# Solute carrier family 2, facilitated glucose transporter member 2 (SLC2A2) in Sus scrofa

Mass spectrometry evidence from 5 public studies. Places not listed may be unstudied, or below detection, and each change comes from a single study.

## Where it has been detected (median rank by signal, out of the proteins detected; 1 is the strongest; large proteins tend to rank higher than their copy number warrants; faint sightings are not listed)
- liver; rank 700 of 3700 (2 studies, 650 to 750)

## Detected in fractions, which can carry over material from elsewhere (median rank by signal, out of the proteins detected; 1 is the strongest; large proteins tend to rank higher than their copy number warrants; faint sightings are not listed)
- liver, microsomes; rank 270 of 1800 (1 study)
- liver, microsomes; rank 380 of 1600 (1 study)

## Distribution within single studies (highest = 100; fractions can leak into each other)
- jejunum 100, distal colon 28, proximal colon 18

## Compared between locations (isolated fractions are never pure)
- gastrointestinal mucus of adult pig | jejunum vs proximal colon | 4.4x higher (n=3)